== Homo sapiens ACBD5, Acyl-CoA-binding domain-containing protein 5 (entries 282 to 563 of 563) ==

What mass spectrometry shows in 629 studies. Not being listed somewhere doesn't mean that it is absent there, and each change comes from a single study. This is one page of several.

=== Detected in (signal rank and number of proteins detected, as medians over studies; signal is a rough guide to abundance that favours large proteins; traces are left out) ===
LP-1 cells; no. 3900 of 8100 (1 study)
QBI-293 cells; no. 3600 of 7000 (1 study)
U1 cells (Homo sapiens with Human immunodeficiency virus 1); no. 3500 of 6400 (1 study)
high-grade glioma; no. 3000 of 4600 (1 study)
THP-1 macrophages (Homo sapiens with Vaccinia virus); no. 3700 of 7200 (1 study)
HCT116 cells; no. 3600 of 6700 (13 studies, middle half 3300 to 4200)
HepG2 cells; no. 3900 of 7700 (13 studies, middle half 3000 to 4500)
HMy2.C1R cells; no. 3900 of 7700 (1 study)
CD4+ CAR-T cells; no. 3200 of 5100 (1 study)
myotubes; no. 3100 of 4800 (1 study)
SK-MEL-147 cells; no. 4000 of 8000 (1 study)
HFFF2 cells; no. 3600 of 6700 (1 study)
pancreatic duct-like organoids; no. 2900 of 4200 (1 study)
embryonic stem cells; no. 4000 of 8100 (4 studies, 3600 to 4300)
D283 Med cells; no. 4400 of 9600 (1 study)
AML cells; no. 3600 of 6300 (2 studies, 3100 to 4000)
osteosarcoma cells; no. 3800 of 7100 (1 study)
OECM-1 cells; no. 3700 of 6700 (1 study)
MD55A3 cells; no. 4000 of 7700 (1 study)
colon; no. 3400 of 5600 (2 studies, 2500 to 4300)
umbilical vein endothelial cells; no. 3600 of 6500 (1 study)
K562 cells; no. 3900 of 7300 (9 studies, middle half 3200 to 4800)
hepatic stellate cells; no. 3600 of 6400 (1 study)
NIH:OVCAR-3 cells; no. 3200 of 4900 (1 study)
MV4-11 cells; no. 3700 of 6700 (3 studies, 2200 to 4100)
TIG-3 cells; no. 3700 of 6700 (1 study)
liver sinusoidal endothelial cells; no. 3800 of 6800 (1 study)
transplanted colon organoids; no. 3100 of 4700 (1 study)
HEK293T cells; no. 3700 of 6400 (11 studies, middle half 3300 to 4100)
PC-3 cells; no. 3800 of 6900 (5 studies, 2800 to 4900)
Jurkat cells; no. 4000 of 7500 (6 studies, 3800 to 5200)
low-grade serous ovarian carcinoma cell lines; no. 3500 of 5500 (1 study)
LNCaP cells; no. 3700 of 6300 (5 studies, 1600 to 4000)
LM3 cells; no. 3400 of 5300 (1 study)
iPSC-derived cardiomyocytes; no. 3700 of 6300 (2 studies, 3100 to 4400)
HUVEC; no. 4200 of 7900 (2 studies, 4000 to 4400)
right atrium; no. 3400 of 5200 (1 study)
hippocampus; no. 3300 of 4800 (3 studies, 2800 to 3400)
HLE-B3 cells; no. 3200 of 4600 (1 study)
bone marrow mesenchymal stromal cells; no. 3600 of 5800 (1 study)
prostate cancer cells; no. 4700 of 9600 (1 study)
exocrine pancreas parenchyma; no. 3700 of 5900 (1 study)
cultured breast cell line; no. 4000 of 6900 (1 study)
A431 cells; no. 4300 of 8000 (2 studies, 4200 to 4300)
articular chondrocytes; no. 4100 of 7200 (1 study)
BT-549 cells; no. 4100 of 7200 (2 studies, 3900 to 4200)
glioblastoma cells; no. 4100 of 7200 (3 studies, 3700 to 4200)
OVSAHO cells; no. 3400 of 5000 (1 study)
BLM cells; no. 4300 of 7700 (1 study)
MM.1S cells; no. 4300 of 7600 (2 studies, 3800 to 4700)
H441 cells; no. 4200 of 7600 (3 studies, 1900 to 4600)
H1299 cells; no. 4200 of 7500 (2 studies, 3900 to 4500)
dermal fibroblasts; no. 3800 of 5800 (6 studies, 2500 to 4100)
BJ-5ta cells; no. 3900 of 6400 (1 study)
T cells; no. 3600 of 5300 (2 studies, 3400 to 3700)
VL-17A cells; no. 3900 of 6100 (1 study)
SH-SY5Y cells; no. 4400 of 8000 (10 studies, middle half 3900 to 4800)
organotypic epidermis; no. 4100 of 6700 (1 study)
iPSC-derived midbrain progenitor cells; no. 4100 of 6700 (1 study)
SW620 cells; no. 4100 of 6800 (3 studies, 3300 to 4600)
WM239A cells; no. 4300 of 7200 (1 study)
A375R cells; no. 3800 of 5600 (1 study)
tumor pericytes; no. 3800 of 5600 (1 study)
synovial fibroblasts; no. 3900 of 6000 (1 study)
cancer-associated fibroblasts; no. 4200 of 6700 (2 studies, 3500 to 4800)
ovarian tumor; no. 4600 of 8100 (2 studies, 4200 to 5000)
embryoid bodies; no. 4400 of 7200 (1 study)
KBM-7 cells; no. 4500 of 7500 (1 study)
breast; no. 4000 of 5900 (1 study)
iPSC-derived endothelial cells; no. 4300 of 6700 (1 study)
A375 cells; no. 4200 of 6200 (9 studies, middle half 3400 to 4300)
induced pluripotent stem cells; no. 4600 of 7500 (6 studies, 3600 to 6000)
HAP1 cells; no. 4500 of 7200 (7 studies, 2000 to 5700)
pancreatic cancer cells; no. 4200 of 6300 (3 studies, 2400 to 4300)
SNU-423 cells; no. 4300 of 6600 (1 study)
OV81.2 cells; no. 4500 of 7200 (1 study)
UT-7 cells; no. 4100 of 5900 (1 study)
leukemic stem/progenitor cells; no. 4700 of 7800 (1 study)
U2OS cells; no. 4700 of 7600 (7 studies, 3800 to 5300)
Hep3B2.1-7 cells; no. 4400 of 6600 (1 study)
Ramos cells; no. 4400 of 6700 (2 studies, 4300 to 4500)
head and neck squamous cell carcinoma tumor; no. 5200 of 9200 (1 study)
CD8+ CAR-T cells; no. 4300 of 6400 (1 study)
PSN1 cells; no. 5100 of 8900 (1 study)
hippocampal graft (Homo sapiens with Mus musculus); no. 4800 of 7600 (1 study)
IMR-90 cells; no. 4700 of 7500 (1 study)
pancreas; no. 4300 of 6400 (1 study)
cholangiocytes; no. 4700 of 7500 (1 study)
neural progenitor cells; no. 4800 of 7500 (2 studies, 4600 to 4900)
medulloblastoma; no. 5100 of 8200 (1 study)
medulloblastoma tumor; no. 5100 of 8300 (1 study)
patient-derived tumoroids; no. 4600 of 6600 (1 study)
lentoid bodies; no. 5300 of 8700 (1 study)
SW480 cells; no. 5300 of 8500 (3 studies, 5100 to 5900)
endothelial colony forming cells; no. 5300 of 8300 (1 study)
SK-N-BE(2) cells; no. 5100 of 7600 (1 study)
Merkel cell carcinoma xenograft tumor (Homo sapiens with Mus musculus); no. 6100 of 11000 (1 study)
LPS141 cells; no. 5400 of 8200 (1 study)
PANC-1 cells; no. 5400 of 8200 (2 studies, 4800 to 5900)
lung endothelial cells; no. 5700 of 8500 (1 study)
aortic endothelial cells; no. 5700 of 8600 (1 study)
kidney endothelial cells; no. 5700 of 8500 (1 study)
iPSC-derived neurons; no. 5600 of 8100 (3 studies, 2400 to 5700)
cardiac endothelial cells; no. 5800 of 8400 (1 study)
mobilized peripheral blood CD34+ cells; no. 5800 of 8300 (1 study)
brain endothelial cells; no. 5900 of 8500 (1 study)

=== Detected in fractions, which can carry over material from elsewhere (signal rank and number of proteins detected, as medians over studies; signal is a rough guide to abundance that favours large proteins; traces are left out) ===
Caco-2 cells, membranes; no. 230 of 2600 (1 study)
HEK293T cells, SEC61b-positive ER membrane vesicles; no. 330 of 1700 (1 study)
lung adenocarcinoma cell lines, membranes; no. 390 of 2200 (1 study)
retinal pigment epithelium, mitochondria-enriched fraction; no. 590 of 4100 (1 study)
HEK293T cells, REEP5-positive ER membrane vesicles; no. 650 of 3700 (1 study)
HEK293 cells, mitochondria; no. 1100 of 7000 (2 studies, 730 to 1500)
A549 cells, early endosomes (Homo sapiens with Influenza A virus); no. 1200 of 7400 (1 study)
liver, low-speed pellet; no. 910 of 3600 (1 study)
liver, microsomes; no. 970 of 3800 (1 study)
SHEP21N cells, membranes; no. 900 of 3200 (1 study)
glioblastoma cells, mitochondria-associated membranes; no. 1400 of 7500 (1 study)
HEK293T cells, microsomes; no. 1400 of 5600 (1 study)
RPE1 cells, chromatin; no. 1300 of 4600 (1 study)
fibroblasts, organelles; no. 1600 of 6700 (1 study)
HEK293 cells, chromatin; no. 1300 of 4500 (1 study)
fibroblasts, organelles (Homo sapiens with Murine respirovirus); no. 1700 of 6700 (1 study)

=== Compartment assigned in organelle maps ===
peroxisome; U2OS cells, Flp-In 293 cells, MRC-5 cells, HEK293 cells, SGBS adipocytes, iPSC-CMs, CFBE41o- cells

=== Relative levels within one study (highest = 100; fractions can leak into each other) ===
biliary tract cancer cell lines 100, kidney cancer cell lines 82, prostate cancer cell lines 62, stomach cancer cell lines 53, down to bone cancer cell lines 26
HCC70 cells 100, HCC1569 cells 88, MCF7 cells 84, SK-BR-3 cells 72, down to HCC1187 cells 48
HCC1937 cells 100, SUM185PE cells 78, HCC2157 cells 68, MDA-MB-231 cells 63, down to BT-549 cells 45
hepatocytes 100, Kupffer cells 13, hepatic stellate cells 4, liver sinusoidal endothelial cells 3
foreskin fibroblasts 100, embryoid bodies 44, induced pluripotent stem cells 39
HT-29 cells 100, RKO cells 85, induced pluripotent stem cells 34
TALL-104 cells 100, MOLT-16 cells 83, CCRF-CEM cells 68, CCRF-HSB-2 cells 67, down to COG-LL-355h cells 13
Caco-2 cells membranes 100, SK-BR-3 cells membranes 27, PNT2 cells membranes 22
RPE1 cells 100, HCT116 cells 76, U2OS cells 73, HEK293T cells 50
PLC/PRF/5 cells 100, HuH-1 cells 48, SNU-387 cells 38, Huh7 cells 25, down to SNU-182 cells 5
NCI-H2030 cells 100, MCF7 cells 71, SK-MEL-2 cells 71, NCI-H1975 cells 52, down to K562 cells 17
AsPC-1 cells 100, SW1990 cells 23, HPAC cells 8, Panc 10.05 cells 8, down to PANC-1 cells 6
PLC/PRF/5 cells 100, HuH-1 cells 49, SNU-387 cells 38, Huh7 cells 25, down to PH5CH-LTm cells 5
GIN8 cells 100, astrocytes 51, GIN31 cells 46, GIN28 cells 43
GIN8 cells membranes 100, GIN31 cells membranes 82, astrocytes membranes 57, GIN28 cells membranes 46
fractions of HEK293T cells: REEP5-positive ER membrane vesicles 100, microsomes 26, whole 10
fractions of HEK293T cells: SEC61b-positive ER membrane vesicles 100, microsomes 30, whole 14

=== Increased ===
human 22Rv1 prostate cancer cells vs human RWPE-1 benign prostate epithelial cells | 22Rv1 prostate cancer cells vs benign RWPE-1 cells, both in MEM | 1.5x (n=3)
human A375 melanoma cells | gemcitabine (20 nM, 24 h) vs untreated | 1.5x (n=3)
human A375 melanoma cells | CR-1-31-B (10 nM, 36 h) vs DMSO | 1.9x (n=4)
BRAF-inhibitor-resistant human A375R melanoma cells selected with PLX4032 | CR-1-31-B (10 nM, 36 h) vs DMSO | 1.6x (n=4)
primary human brain astrocytes cultured from healthy cortical tissue | HIV-1 and SARS-CoV-2 co-infection vs mock | 1.4x (n=3)
primary B cells isolated from human peripheral blood and cultured | EBV infection (2 days) vs uninfected | 1.8x (n=3)
primary B cells isolated from human peripheral blood and cultured | EBV infection (4 days) vs uninfected | 1.9x (n=3)
primary B cells isolated from human peripheral blood and cultured | EBV infection (7 days) vs uninfected | 2x (n=3)
primary B cells isolated from human peripheral blood and cultured | EBV infection (14 days) vs uninfected | 2.3x (n=3)
primary B cells isolated from human peripheral blood and cultured | EBV infection (28 days) vs uninfected | 2.5x (n=3)
surgically resected breast tissue from patients with triple-negative breast cancer | triple-negative breast tumor vs matched adjacent non-tumor tissue | 1.9x (n=9)
human cerebral organoids derived from stem cells | day 120 vs day 0 of differentiation | 1.3x (n=4)
differentiated epithelial cells of human colon organoids grown in vitro vs stem cells of human colon organoids grown in vitro | differentiated cells vs stem cells | 1.6x (n=3)
10-week cortical organoids differentiated from human induced pluripotent stem cells vs human induced pluripotent stem cells (UCLiOO017-A-1 line) | cortical organoids (IDMA medium) vs undifferentiated iPSCs | 2.2x (n=3)
human neocortex-derived neuroepithelial stem cell cultures | 90 days of differentiation vs undifferentiated stem cells | 2.4x (n=3)
human neocortex-derived neuroepithelial stem cell cultures | 120 days of differentiation vs undifferentiated stem cells | 2x (n=2)
adipocytes differentiated in culture from stromal vascular fraction cells of human subcutaneous adipose tissue | rosiglitazone vs solvent control | 1.7x (n=7)
embryoid bodies differentiated from human H9 embryonic stem cells vs human H9 embryonic stem cells | embryoid body differentiation vs undifferentiated stem cells | 1.5x (n=3)
microdissected parenchymal regions of pancreas from pancreatic ductal adenocarcinoma patients | neoplastic parenchyma vs histologically healthy acinar parenchyma | 3.3x (n=9)
human HCC827 lung adenocarcinoma cells | gefitinib-resistant HCC827/GR vs parental HCC827 | 2x (n=3)
human HEK293 cells | COX6B1 knockout vs wild type | 1.5x (n=3)
human HEK293 cells | ATP5F1B knockout vs wild type | 1.5x (n=3)
human HEK293T cells | chronic heat stress 39 °C for 1 day vs 37 °C, wild type | 1.6x (n=3)
human HEK293T cells | chronic heat stress 39 °C for 4 days vs 37 °C, wild type | 1.9x (n=3)
human HEK293T cells | chronic heat stress 39 °C for 4 days vs 37 °C, Hsp90α knockout | 1.8x (n=3)
human HEK293T cells | chronic heat stress 39 °C for 4 days vs 37 °C, Hsp90β knockout | 1.7x (n=3)
human HFF-1 foreskin fibroblasts | HCMV infection (48 h) vs mock, in wild-type cells | 1.7x (n=4)
human HFF-1 foreskin fibroblasts | HCMV infection (72 h) vs mock, in wild-type cells | 1.8x (n=4)
NP-40-soluble fraction of human IMR90 lung fibroblasts | replicative senescent vs proliferative, both ATP-supplemented | 1.6x (n=4)
induced hepatocytes differentiated from human iPSCs in culture vs human induced pluripotent stem cells | induced hepatocytes vs iPSCs, both control | 2.7x (n=5)
human hiPSC-derived Ngn2-induced neurons vs human hiPSCs | Ngn2-induced neurons (18 days) vs hiPSCs | 7.7x (n=2)
H9 human embryonic stem cells differentiating into induced neurons by NGN2 induction | day 1 vs day 0 of neuronal differentiation | 1.3x (n=2)
H9 human embryonic stem cells differentiating into induced neurons by NGN2 induction | day 2 vs day 0 of neuronal differentiation | 1.3x (n=2)
day-12 induced neurons derived from human H9 embryonic stem cells | ATG12 knockout vs wild type | 1.4x (n=3)
human iPSC-derived cells carrying doxycycline-inducible NGN2, cultured feeder-free | day 7 of neuronal induction vs undifferentiated iPSCs | 1.7x (n=3)
human iPSC-derived cells carrying doxycycline-inducible NGN2, cultured feeder-free | day 14 of neuronal induction vs undifferentiated iPSCs | 1.9x (n=3)
human induced pluripotent stem cells differentiated into keratinocytes in culture | day 17 of differentiation vs day 0 | 1.5x (n=5)
human KOLF2.1J iPSCs differentiated into neurons in culture | day 7 of neuronal differentiation vs undifferentiated iPSCs | 1.6x (n=5)
human KOLF2.1J iPSCs differentiated into neurons in culture | day 10 of neuronal differentiation vs undifferentiated iPSCs | 2.5x (n=5)
human KOLF2.1J iPSCs differentiated into neurons in culture | day 14 of neuronal differentiation vs undifferentiated iPSCs | 2.5x (n=5)
human KOLF2.1J iPSCs differentiated into neurons in culture | day 21 of neuronal differentiation vs undifferentiated iPSCs | 2.9x (n=5)
human KOLF2.1J iPSCs differentiated into neurons in culture | day 28 of neuronal differentiation vs undifferentiated iPSCs | 3x (n=5)
human NGN3-inducible iPSC-derived neurons (NGN3m line) differentiated in culture | day 3 vs day 0 of doxycycline-induced NGN3 differentiation | quantified only in Day 3 (n=3)
human NGN3-inducible iPSC-derived neurons (NGN3m line) differentiated in culture | day 5 vs day 0 of doxycycline-induced NGN3 differentiation | quantified only in Day 5 (n=3)
human iPSC-derived (KOLF2.1J) neurons differentiated for 21 days | HSV-1 (MOI 0.1, 5 days) vs mock infection | 1.8x (n=3)
human Ff-I01 iPSCs differentiated into hepatocyte-like cells in 2D culture | day 7 of differentiation vs day 0 iPSCs | 1.5x (n=3)
human Ff-I01 iPSCs differentiated into hepatocyte-like cells in 2D culture | day 11 of differentiation vs day 0 iPSCs | 1.3x (n=3)
human Ff-I01 iPSCs differentiated into hepatocyte-like cells in 2D culture | day 13 of differentiation vs day 0 iPSCs | 1.7x (n=3)
human Ff-I01 iPSCs differentiated into hepatocyte-like cells in 2D culture | day 17 of differentiation vs day 0 iPSCs | 1.9x (n=2)
human Ff-I01 iPSCs differentiated into hepatocyte-like cells in 2D culture | day 21 of differentiation vs day 0 iPSCs | 2.2x (n=3)
human jejunal enteroids derived from adult stem cells | basal-out suspension culture vs Matrigel culture, both in differentiation medium for 6 days | 3x (n=4)
human jejunal enteroids derived from adult stem cells | apical-out suspension culture vs Matrigel culture, both in differentiation medium for 6 days | 6.7x (n=4)
human K562 cells | 10-fold excess cysteine vs complete medium (24 h) | 2.3x (n=4)
immortalized human KM155C25 skeletal muscle satellite cells | differentiation day 4 (96 h) vs proliferating myoblasts (day -1) | 1.4x (n=3)
monocyte-derived myeloid cells from healthy human blood donors vs monocytes from healthy human blood donors | M1 macrophages vs monocytes | 6.2x (n=3)
monocyte-derived myeloid cells from healthy human blood donors vs monocytes from healthy human blood donors | M2 macrophages vs monocytes | 3.3x (n=3)
human MDA-MB-231 breast cancer cells vs human MCF-10A breast epithelial cells | MDA-MB-231 triple-negative breast cancer cells vs non-tumorigenic MCF-10A cells | 7.8x (n=9)
human MDA-MB-231 triple-negative breast cancer cells | radioresistant vs parental (radiosensitive) | 2.2x (n=3)
human NCI-H2030 lung cancer cells | CDS2 knockout vs control sgRNA | 1.5x (n=4)
human pancreatic ductal adenocarcinoma cells | sotorasib plus JWJ-01-306 vs sotorasib alone (5 days) | 1.8x (n=3)
human PaTu-8902 pancreatic cancer cells | 500 nM brequinar (7 days) vs DMSO | 1.4x (n=3)
human PaTu-8902 pancreatic cancer cells | 5 uM brequinar (7 days) vs DMSO | 1.5x (n=3)
human PaTu-8988T pancreatic cancer cells | 5 uM brequinar (24 h) vs DMSO | 1.4x (n=3)
human RD-ES Ewing sarcoma cells with doxycycline-inducible EWSR1-FLI1 shRNA | doxycycline-induced EWSR1-FLI1 knockdown vs untreated | 1.8x (n=3)
human ReNcell neural stem cells differentiated into neurons | day 3 vs day 0 of neuronal induction, 2D culture | 1.6x (n=2)
human ReNcell neural stem cells differentiated into neurons | day 8 vs day 0 of neuronal induction, 2D culture | 2.4x (n=2)
human ReNcell neural stem cells differentiated into neurons | day 18 vs day 0 of neuronal induction, 2D culture | 2x (n=2)
human ReNcell neural stem cells differentiated into neurons | day 3 vs day 0 of neuronal induction, 3D culture | 1.5x (n=2); this study has 2 more such comparisons
in vitro differentiated human SGBS adipocytes | rosiglitazone vs DMSO (4 days) | 1.6x (n=4)
in vitro differentiated human SGBS adipocytes | rosiglitazone vs DMSO (8 days) | 1.9x (n=3)
in vitro differentiated human SGBS adipocytes | 10 µM TBBPS vs DMSO (8 days) | 1.8x (n=4)
human SH-SY5Y neuroblastoma cells | retinoic acid in 10% FBS for 6 days vs undifferentiated | 1.6x (n=3)
human SK-N-BE2 neuroblastoma cells | VZV infection (48 h) vs uninfected | 1.8x (n=12)
human SKOV3-IP1 ovarian cancer cells | 500 nM decitabine vs untreated | 1.6x (n=3)
human SW620 colorectal adenocarcinoma cells vs human SW480 colorectal adenocarcinoma cells | SW620 vs SW480 cells | 1.4x (n=3)
PMA-differentiated human THP-1 macrophages vs human THP-1 cells | PMA-differentiated M0 macrophages vs undifferentiated THP-1 monocytes | 2.2x (n=3)
human U251 glioblastoma cells under continuous temozolomide treatment | temozolomide for 6 days vs untreated | 1.9x (n=5)
human U251 glioblastoma cells under continuous temozolomide treatment | temozolomide for 10 days vs untreated | 1.6x (n=5)

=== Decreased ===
normal human dermal fibroblasts cultured in vitro | conversion into adipocyte-like cells vs non-converted fibroblasts | 3.1x (n=6)
human HCCLM3 hepatocellular carcinoma cells | TGFB1 (10 ng/mL, 48 h) vs untreated | 2x (n=3)
human HEK293 cells | FLAG-UPF3A overexpression vs wild type | quantified only in wild type (n=4)
human induced pluripotent stem cells 201B7 vs human dermal fibroblasts HDF1388 in culture | iPSC 201B7 vs parental dermal fibroblasts | 2.1x (n=3)
laser-microdissected inner epidermis (excluding stratum corneum) of human skin biopsies | lesional psoriasis skin vs healthy control skin | 1.6x (n=8)
formalin-fixed paraffin-embedded liver tissue from patients with hepatocellular carcinoma | lymphocyte-rich hepatocellular carcinoma vs adjacent normal tissue | 1.8x (n=13)
membrane proteins from human lung adenocarcinoma cell lines | CL1-5 cell line vs CL1-0 cell line | 2.4x (n=3)
early-stage non-small cell lung cancer tumours | squamous cell carcinoma vs adenocarcinoma | 1.5x (n=32)
early-stage non-small cell lung cancer tumours | large cell neuroendocrine carcinoma vs adenocarcinoma | 1.5x (n=10)
human SH-SY5Y neuroblastoma cells | differentiated vs undifferentiated, wild type | 1.6x (n=3)
human SH-SY5Y neuroblastoma cells | retinoic acid then retinoic acid plus TPA in 3% FBS for 6 days vs undifferentiated | 2x (n=3)

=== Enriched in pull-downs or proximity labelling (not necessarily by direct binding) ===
streptavidin pull-downs from human 16HBE bronchial epithelial cells | CAR-BirA BioID vs control construct | quantified only in CAR-BirA (n=4)
streptavidin pull-downs from human cells expressing miniTurbo-OPTN-GFP | biotin labeling vs no biotin, both after bafilomycin A1 pretreatment | 4.6x (n=4)
anti-HA pull-downs from human cultured cells arrested in mitosis with nocodazole and treated with BI-2536 | PLK1-3HA pull-down vs control pull-down | 11x (n=6)
anti-HA pull-downs from human glioblastoma cells | CD47 pull-down vs control vector | 2x (n=3)
immunoprecipitates from DSP-crosslinked human HCT116 cells | anti-Protrudin immunoprecipitation vs no-antibody control | 16x (n=3)
human 293T cells expressing APEX2 alone or APEX2-tagged ER exit site components | APEX2-SEC12 vs APEX2 alone, in parental cells | quantified only in PAR SEC12 (n=4)
human 293T cells expressing APEX2 alone or APEX2-tagged ER exit site components | APEX2-SEC12 vs APEX2 alone, in TECPR2 mutant cells | quantified only in MUT SEC12 (n=4)
streptavidin pull-downs of biotinylated proteins from human HEK293T cells | APEX2-HspB2 with equimolar HspB3 vs APEX2-NLS control | 3.3x (n=2)
human HEK293T cells expressing EMC3-mScarlet epitope-tag constructs | ER-tag anti-HA IP vs control-tag IP | quantified only in ER IP (n=3)
streptavidin pull-downs from ER membrane fractions of human HEK293T cells treated with oleic acid | TurboID-TMEM120A vs TurboID-NES | 5.3x (n=3)
anti-His pull-downs from human HEK293T Flp-In T-REx cells after DSP cross-linking and digitonin lysis | AFG3L2 E408Q-His pull-down vs cells without His-tagged bait | 2.5x (n=4)
human Group 3 medulloblastoma cells | NDP52 IP vs control IP, both irradiated | 21x (n=3)
BioID proximity-labelled proteins from human T-REx HEK293 cells | NS2A BioID vs negative control | quantified only in NS2A (n=3)
BioID proximity-labelled proteins from human T-REx HEK293 cells | NS2B BioID vs negative control | quantified only in NS2B (n=4)
BioID proximity-labelled proteins from human T-REx HEK293 cells | NS4A BioID vs negative control | quantified only in NS4A (n=4)
APEX2 proximity-labelling streptavidin pull-downs from human U2OS Flp-In T-REx cells expressing mitochondria-anchored FRB-FIS1 | APEX2-ULK1-K46I vs APEX2 alone, both tethered to mitochondria | 6.2x (n=3)

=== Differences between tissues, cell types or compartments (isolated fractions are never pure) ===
Homo sapiens A549 cells | late vs early endosomes, infected without amphotericin B | 3.2x lower (n=3)
Homo sapiens CD4+ T cells | membrane/organelle fraction vs cytosol, resting cells | 2.3x higher (n=3)
Homo sapiens | fibroblasts vs iPSCs | 2.6x higher (n=3)
Homo sapiens | foreskin fibroblasts vs H9 embryonic stem cells | 1.6x higher (n=3)
Homo sapiens | foreskin fibroblasts vs HS980 embryonic stem cells | 1.4x higher (n=3)
Homo sapiens foreskin fibroblasts | nuclear vs cytoplasmic fraction, mock-infected | 15x higher (n=3)
Homo sapiens | HCT116 vs HCT15 cells, both with BSA vehicle | 2.3x lower (n=6)
human HEK293T cells expressing cleavable epitope-tagged REEP5 | microsomes vs cell lysate | 2.6x higher (n=3)
human HEK293T cells expressing cleavable epitope-tagged SEC61b | microsomes vs cell lysate | 2.1x higher (n=3)
Homo sapiens | hepatic stellate cells vs hepatocytes | 23x lower (n=3)
Homo sapiens | HepG2 cells vs PH5CH hepatocytes | 1.6x lower (n=3)
Homo sapiens | HT-29 cells vs iPSCs | 2.9x higher (n=3)
Homo sapiens | KURAMOCHI vs CAOV3 cells | 1.9x lower (n=6)
sorted cells of the IDH1-mutant astrocytoma-derived line LGG275 after growth factor withdrawal | CD44-negative GLAST-negative oligodendrocyte-like cells vs CD44-positive GLAST-positive astrocyte-like cells | 2.4x lower (n=3)
Homo sapiens | liver sinusoidal endothelial cells vs hepatocytes | 37x lower (n=3)
Homo sapiens | PC3 vs 22RV1 cells, both vehicle controls in full medium | 4.5x lower (n=2)
Homo sapiens | RKO cells vs iPSCs | 2.5x higher (n=3)

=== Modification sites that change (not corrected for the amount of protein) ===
S196 phosphorylation (Q5T8D3): human pancreatic ductal adenocarcinoma cells | copanlisib plus subasumstat (24 h) vs vehicle control (24 h) | 1.6x higher (n=3)
S196 phosphorylation (Q5T8D3): human U2OS osteosarcoma cells | ionizing irradiation vs untreated, urea lysis | 5.3x lower (n=3)
S196 phosphorylation (Q5T8D3): human U2OS osteosarcoma cells | ionizing irradiation vs untreated, RNA-Bee lysis | 6x higher (n=3)
S196 and/or S200 phosphorylation (Q5T8D3): human iPSC-derived alveolar epithelial type 2 cells carrying doxycycline-inducible KRAS G12D | doxycycline-induced KRAS G12D vs vehicle | 1.4x higher (n=4)
S196 and/or S200 phosphorylation (Q5T8D3): human retinal pigment epithelial cells | USP7 inhibitor (2 h) vs untreated | 1.4x lower (n=3)
S196 and/or S200 phosphorylation (Q5T8D3): human retinal pigment epithelial cells | USP7 inhibitor (4 h) vs untreated | 1.3x lower (n=2)
S196 and/or S200 phosphorylation (Q5T8D3): human retinal pigment epithelial cells | okadaic acid vs untreated | 1.5x lower (n=3)
S200 phosphorylation (Q5T8D3): human foreskin fibroblast HFF-1 cells | monkeypox virus infection (12 h) vs mock | 1.7x lower (n=5)
S200 phosphorylation (Q5T8D3): human pancreatic ductal adenocarcinoma cells | copanlisib plus subasumstat (24 h) vs vehicle control (24 h) | 1.6x higher (n=3)
S262 phosphorylation (Q5T8D3): human BT-474 cells | 10% serum (10 min) vs untreated | 7.2x higher (n=4)
S262 phosphorylation (Q5T8D3): human OVCAR5 ovarian cancer cells | cisplatin for 24 h vs untreated, V5-CT45 cells | quantified only in CT45 cisplatin 24h (n=4)
S262 phosphorylation (Q5T8D3): human pancreatic ductal adenocarcinoma cells | copanlisib plus subasumstat (24 h) vs vehicle control (24 h) | 1.7x lower (n=3)
S388 phosphorylation (Q5T8D3): human PANC-1 pancreatic carcinoma cells | vvDD-IL2 vaccinia virus infection vs mock | 1.7x higher (n=4)
S418 phosphorylation (Q5T8D3): human liver cancer cells | PIM3 overexpression vs control | 3.1x higher (n=3)
S418 phosphorylation (Q5T8D3): primary human monocyte-derived macrophages differentiated in vitro from blood CD14+ monocytes | M2a (M-CSF, then IL-4 and IL-13) vs M1 (GM-CSF, then LPS and IFN-γ) | 6.8x lower (n=4)
S418 phosphorylation (Q5T8D3): human OVCAR5 ovarian cancer cells | cisplatin for 24 h vs untreated, V5-CT45 cells | quantified only in CT45 untreated (n=4)
S418 phosphorylation (Q5T8D3): human retinal pigment epithelial cells | okadaic acid vs untreated | 2.9x higher (n=3)
S418 phosphorylation (Q5T8D3): human SW-480 colorectal adenocarcinoma cells | LB-100 (4 µM, 12 h) vs untreated | 2.8x higher (n=4)
S444 phosphorylation (Q5T8D3): human DLD-1 cells | 10% serum (10 min) vs untreated | 1.8x lower (n=4)
S444 phosphorylation (Q5T8D3): human HaCaT cells | 10% serum (10 min) vs untreated | 2.1x higher (n=4)